nuoC – NADH-quinone oxidoreductase subunit C, Francisella tularensis

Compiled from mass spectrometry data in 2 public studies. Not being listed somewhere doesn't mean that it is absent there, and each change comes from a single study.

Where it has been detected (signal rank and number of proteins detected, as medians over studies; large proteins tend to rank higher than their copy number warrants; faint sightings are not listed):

* cultured cells — rank 300 of 1300 (1 study)

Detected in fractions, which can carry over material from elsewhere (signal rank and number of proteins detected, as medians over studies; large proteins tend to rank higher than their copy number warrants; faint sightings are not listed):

* cultured cells, membranes — rank 120 of 1100 (1 study)

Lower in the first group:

* lpxD1 null mutant vs wild type, both at 21 °C — membrane-enriched fraction of Francisella tularensis subsp. novicida U112 cultures — 1.7x (n=3)